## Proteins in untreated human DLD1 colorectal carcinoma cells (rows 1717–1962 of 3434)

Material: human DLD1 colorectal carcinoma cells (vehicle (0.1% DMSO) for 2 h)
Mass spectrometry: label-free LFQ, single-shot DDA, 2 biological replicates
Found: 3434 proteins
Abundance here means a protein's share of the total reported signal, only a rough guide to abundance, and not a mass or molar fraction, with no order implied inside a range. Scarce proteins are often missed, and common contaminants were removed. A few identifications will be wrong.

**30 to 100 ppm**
L-aminoadipate-semialdehyde dehydrogenase-phosphopantetheinyl transferase (AASDHPPT); ATP-dependent translocase ABCB1 (ABCB1); ATP-binding cassette sub-family F member 3 (ABCF3); Abl interactor 1 (ABI1); Peroxisomal acyl-coenzyme A oxidase 1 (ACOX1); Adhesion G protein-coupled receptor E5 (ADGRE5); Activity-dependent neuroprotector homeobox protein (ADNP); A-kinase anchor protein 8-like (AKAP8L); Aflatoxin B1 aldehyde reductase member 2 (AKR7A2); Rabankyrin-5 (ANKFY1); Ankyrin repeat domain-containing protein 17 (ANKRD17).
AP-2 complex subunit sigma (AP2S1); Methylthioribulose-1-phosphate dehydratase (APIP); Adipocyte plasma membrane-associated protein (APMAP); ADP-ribosylation factor 5 (ARF5); ADP-ribosylation factor GTPase-activating protein 2 (ARFGAP2); Actin-related protein 2/3 complex subunit 5-like protein (ARPC5L); V-type proton ATPase subunit C 1 (ATP6V1C1); Ataxin-2 (ATXN2); BAR/IMD domain-containing adapter protein 2 (BAIAP2); Dual E2 ubiquitin-conjugating enzyme/E3 ubiquitin-protein ligase BIRC6 (BIRC6); Transcription factor BTF3 homolog 4 (BTF3L4).
Protein BUD31 homolog (BUD31); Ester hydrolase C11orf54 (C11orf54); Macrophage-capping protein (CAPG); Peripheral plasma membrane protein CASK (CASK); Chromobox protein homolog 1 (CBX1); CD2 antigen cytoplasmic tail-binding protein 2 (CD2BP2); Serine/threonine-protein kinase MRCK beta (CDC42BPB); CDK5 regulatory subunit-associated protein 3 (CDK5RAP3); Chromatin assembly factor 1 subunit B (CHAF1B); Cyclin-dependent kinases regulatory subunit 2 (CKS2); Cytochrome c oxidase assembly factor 4 homolog, mitochondrial (COA4).
Procollagen galactosyltransferase 1 (COLGALT1); Coronin-7 (CORO7); Cleavage and polyadenylation specificity factor subunit 1 (CPSF1); Cleavage and polyadenylation specificity factor subunit 3 (CPSF3); Carnitine O-palmitoyltransferase 1, liver isoform (CPT1A); Crooked neck-like protein 1 (CRNKL1); Tyrosine-protein kinase CSK (CSK); Lanosterol 14-alpha demethylase (CYP51A1); DDB1- and CUL4-associated factor 13 (DCAF13); DENN domain-containing protein 4C (DENND4C); ATP-dependent RNA helicase DHX29 (DHX29).
Diablo IAP-binding mitochondrial protein (DIABLO); Death-inducer obliterator 1 (DIDO1); Dual specificity protein phosphatase 12 (DUSP12); EH domain-containing protein 4 (EHD4); Translation initiation factor eIF2B subunit gamma (EIF2B3); Translation initiation factor eIF2B subunit epsilon (EIF2B5); EARP and GARP complex-interacting protein 1 (EIPR1); Elongator complex protein 2 (ELP2); ER membrane protein complex subunit 8 (EMC8); ESF1 homolog (ESF1); Exosome complex component 10 (EXOSC10).
Exosome complex component RRP40 (EXOSC3); Exosome complex component RRP41 (EXOSC4); FAS-associated factor 2 (FAF2); Mitochondrial fission 1 protein (FIS1); Cyclin-G-associated kinase (GAK); UDP-glucose 4-epimerase (GALE); Galactokinase (GALK1); Glycine cleavage system H protein, mitochondrial (GCSH); Gem-associated protein 4 (GEMIN4); Glutaredoxin-related protein 5, mitochondrial (GLRX5); GMP reductase 2 (GMPR2).
N-acetylglucosamine-6-sulfatase (GNS); Golgin subfamily A member 2 (GOLGA2); Golgin subfamily B member 1 (GOLGB1); Golgi-associated PDZ and coiled-coil motif-containing protein (GOPC); Glycogen synthase kinase-3 beta (GSK3B); Glycogen [starch] synthase, muscle (GYS1); Holocytochrome c-type synthase (HCCS); Adenosine 5'-monophosphoramidase HINT2 (HINT2); Histone PARylation factor 1 (HPF1); Isocitrate dehydrogenase [NAD] subunit gamma, mitochondrial (IDH3G); Immunoglobulin-binding protein 1 (IGBP1).
Protein Red (IK); Scaffold protein ILK (ILK); IST1 homolog (IST1); Integrin alpha-2 (ITGA2); Isovaleryl-CoA dehydrogenase, mitochondrial (IVD); Kinesin-like protein KIF11 (KIF11); KIF-binding protein (KIFBP); Endoribonuclease LACTB2 (LACTB2); La-related protein 4 (LARP4); Plastin-2 (LCP1); LIM domain only protein 7 (LMO7).
Leucine-rich repeat-containing protein 40 (LRRC40); Protein LSM12 (LSM12); U6 snRNA-associated Sm-like protein LSm8 (LSM8); Lanosterol synthase (LSS); Complex III assembly factor LYRM7 (LYRM7); Melanoma-associated antigen D2 (MAGED2); Methylated-DNA--protein-cysteine methyltransferase (MGMT); Mitochondrial intermediate peptidase (MIPEP); Large ribosomal subunit protein uL14m (MRPL14); Large ribosomal subunit protein uL4m (MRPL4); Large ribosomal subunit protein mL41 (MRPL41).
Large ribosomal subunit protein mL45 (MRPL45); Large ribosomal subunit protein mL46 (MRPL46); Small ribosomal subunit protein bS16m (MRPS16); Small ribosomal subunit protein mS40 (MRPS18B); Small ribosomal subunit protein mS27 (MRPS27); Large ribosomal subunit protein mL65 (MRPS30); Small ribosomal subunit protein mS35 (MRPS35); RNA-binding protein Musashi homolog 2 (MSI2); Cytochrome c oxidase subunit 2 (MT-CO2); Nuclear receptor coactivator 5 (NCOA5); NADH dehydrogenase [ubiquinone] 1 alpha subcomplex subunit 9, mitochondrial (NDUFA9).
NADH dehydrogenase [ubiquinone] 1 beta subcomplex subunit 9 (NDUFB9); Negative elongation factor E (NELFE); NFU1 iron-sulfur cluster scaffold homolog, mitochondrial (NFU1); 60S ribosome subunit biogenesis protein NIP7 homolog (NIP7); NF-kappa-B-repressing factor (NKRF); Notchless protein homolog 1 (NLE1); RNA-binding protein NOB1 (NOB1); Nucleolar complex protein 4 homolog (NOC4L); Polynucleotide 5'-hydroxyl-kinase NOL9 (NOL9); Nardilysin (NRDC); NudC domain-containing protein 1 (NUDCD1).
Diphosphoinositol polyphosphate phosphohydrolase 2 (NUDT4); Nuclear pore complex protein Nup107 (NUP107); Nuclear pore complex protein Nup160 (NUP160); Nucleoporin p54 (NUP54); Nuclear pore complex protein Nup85 (NUP85); Nuclear pore complex protein Nup88 (NUP88); OCIA domain-containing protein 1 (OCIAD1); Protein O-GlcNAcase (OGA); Prolyl 3-hydroxylase OGFOD1 (OGFOD1); Opioid growth factor receptor (OGFR); Polyadenylate-binding protein-interacting protein 1 (PAIP1).
Poly(A) polymerase alpha (PAPOLA); Poly(A)-specific ribonuclease PARN (PARN); Protein PAT1 homolog 1 (PATL1); Ethanolamine-phosphate cytidylyltransferase (PCYT2); Phosphoacetylglucosamine mutase (PGM3); Membrane-associated progesterone receptor component 1 (PGRMC1); Phosphatidylinositol 5-phosphate 4-kinase type-2 gamma (PIP4K2C); 1-phosphatidylinositol 4,5-bisphosphate phosphodiesterase beta-3 (PLCB3); Pyridoxal phosphate homeostasis protein (PLPBP); Plexin-B2 (PLXNB2); GDP-fucose protein O-fucosyltransferase 1 (POFUT1).
Polymerase delta-interacting protein 3 (POLDIP3); DNA-directed RNA polymerase II subunit RPB3 (POLR2C); DNA-directed RNA polymerases I, II, and III subunit RPABC5 (POLR2L); Liprin-beta-1 (PPFIBP1); Peptidyl-prolyl cis-trans isomerase E (PPIE); Peptidyl-prolyl cis-trans isomerase G (PPIG); Peptidyl-prolyl cis-trans isomerase-like 3 (PPIL3); Peptidyl-prolyl cis-trans isomerase-like 4 (PPIL4); Periplakin (PPL); Protein phosphatase 1B (PPM1B); Protein phosphatase methylesterase 1 (PPME1).
Protein phosphatase 1 regulatory subunit 7 (PPP1R7); Nuclear inhibitor of protein phosphatase 1 (PPP1R8); Serine/threonine-protein phosphatase 2A 56 kDa regulatory subunit delta isoform (PPP2R5D); Protein phosphatase 3 catalytic subunit alpha (PPP3CA); Serine/threonine-protein phosphatase 4 catalytic subunit (PPP4C); Lysosomal Pro-X carboxypeptidase (PRCP); cAMP-dependent protein kinase type I-alpha regulatory subunit (PRKAR1A); U4/U6 small nuclear ribonucleoprotein Prp31 (PRPF31); Proteasome inhibitor PI31 subunit (PSMF1); Proteasome assembly chaperone 1 (PSMG1); N-acetyltaurine hydrolase (PTER).
Inactive tyrosine-protein kinase 7 (PTK7); Tyrosine-protein phosphatase non-receptor type 1 (PTPN1); Tyrosine-protein phosphatase non-receptor type 23 (PTPN23); Periodic tryptophan protein 1 homolog (PWP1); Periodic tryptophan protein 2 homolog (PWP2); Dihydropteridine reductase (QDPR); Queuosine 5'-phosphate N-glycosylase/hydrolase (QNG1); Ras-related protein Rab-10 (RAB10); Ras-related protein Rab-18 (RAB18); Ras-related protein Rab-35 (RAB35); Geranylgeranyl transferase type-2 subunit beta (RABGGTB).
Double-strand-break repair protein rad21 homolog (RAD21); Ribonucleoprotein PTB-binding 1 (RAVER1); RNA-binding protein 26 (RBM26); Transcription factor p65 (RELA); Mitochondrial Rho GTPase 2 (RHOT2); 2-iminobutanoate/2-iminopropanoate deaminase (RIDA); Ribosomal oxygenase 2 (RIOX2); Ribonuclease H2 subunit A (RNASEH2A); E3 ubiquitin-protein ligase RNF126 (RNF126); mRNA cap guanine-N(7) methyltransferase (RNMT); Ribose-5-phosphate isomerase (RPIA).
Regulation of nuclear pre-mRNA domain-containing protein 1B (RPRD1B); Ribosomal protein S6 kinase alpha-3 (RPS6KA3); Small COPII coat GTPase SAR1B (SAR1B); Secretory carrier-associated membrane protein 2 (SCAMP2); Secretory carrier-associated membrane protein 3 (SCAMP3); Lysosome membrane protein 2 (SCARB2); N-terminal kinase-like protein (SCYL1); Protein transport protein Sec24A (SEC24A); Protein transport protein Sec61 subunit alpha isoform 1 (SEC61A1); Translocation protein SEC63 homolog (SEC63); Nucleoporin SEH1 (SEH1L).
Septin-10 (SEPTIN10); Septin-8 (SEPTIN8); SAFB-like transcription modulator (SLTM); SWI/SNF-related matrix-associated actin-dependent regulator of chromatin subfamily A member 4 (SMARCA4); SWI/SNF-related matrix-associated actin-dependent regulator of chromatin subfamily E member 1 (SMARCE1); Kunitz-type protease inhibitor 2 (SPINT2); Signal recognition particle receptor subunit beta (SRPRB); Sulfiredoxin-1 (SRXN1); Cohesin subunit SA-2 (STAG2); Serine/threonine-protein kinase 24 (STK24); Syntaxin-binding protein 2 (STXBP2).
Syntaxin-binding protein 3 (STXBP3); Sulfotransferase 1A4 (SULT1A4/SULT1A3); Translational activator of cytochrome c oxidase 1 (TACO1); Very-long-chain enoyl-CoA reductase (TECR); THO complex subunit 2 (THOC2); Fructose-2,6-bisphosphatase TIGAR (TIGAR); TIP41-like protein (TIPRL); Transmembrane emp24 domain-containing protein 2 (TMED2); Target of EGR1 protein 1 (TOE1); TP53-binding protein 1 (TP53BP1); Tumor protein D53 (TPD52L1).
Trafficking protein particle complex subunit 4 (TRAPPC4); E3 ubiquitin-protein ligase TRIM33 (TRIM33); Tetratricopeptide repeat protein 27 (TTC27); Tubulin gamma-1 chain (TUBG1/TUBG2); Ubiquitin-conjugating enzyme E2 A (UBE2A); Ubiquitin-conjugating enzyme E2 C (UBE2C); Ubiquitin-protein ligase E3A (UBE3A); Ubiquitin-like protein 5 (UBL5); Ubiquitin-like domain-containing CTD phosphatase 1 (UBLCP1); Putative E3 ubiquitin-protein ligase UBR7 (UBR7); Ubiquitin carboxyl-terminal hydrolase 15 (USP15).
Ubiquitin carboxyl-terminal hydrolase 47 (USP47); U3 small nucleolar RNA-associated protein 14 homolog A (UTP14A); Something about silencing protein 10 (UTP3); U3 small nucleolar RNA-associated protein 4 homolog (UTP4); Vacuolar protein sorting-associated protein 4A (VPS4A); WD repeat and HMG-box DNA-binding protein 1 (WDHD1); WD repeat-containing protein 75 (WDR75); Transcriptional coactivator YAP1 (YAP1); YLP motif-containing protein 1 (YLPM1); Zinc finger CCCH domain-containing protein 11A (ZC3H11A); Zinc finger protein-like 1 (ZFPL1).
CAAX prenyl protease 1 homolog (ZMPSTE24); Protein ZNRD2 (ZNRD2); Zinc finger protein ZPR1 (ZPR1); Centromere/kinetochore protein zw10 homolog (ZW10).